# FNDC3B Fibronectin type III domain containing 3B, Canis lupus [E2REV4]

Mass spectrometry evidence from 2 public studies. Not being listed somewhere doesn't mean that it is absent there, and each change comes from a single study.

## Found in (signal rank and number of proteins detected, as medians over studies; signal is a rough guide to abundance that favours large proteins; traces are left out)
endothelial colony-forming cells — no. 1800 of 7200 (1 study)

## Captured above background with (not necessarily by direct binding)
claudin 18.1 pull-down vs GFP alone, in anti-GFP pull-downs from MDCK-C7 cells expressing tagged human claudins or GFP: 2.4-fold (n=4)
claudin 18.2 pull-down vs GFP alone, in anti-GFP pull-downs from MDCK-C7 cells expressing tagged human claudins or GFP: 2.5-fold (n=4)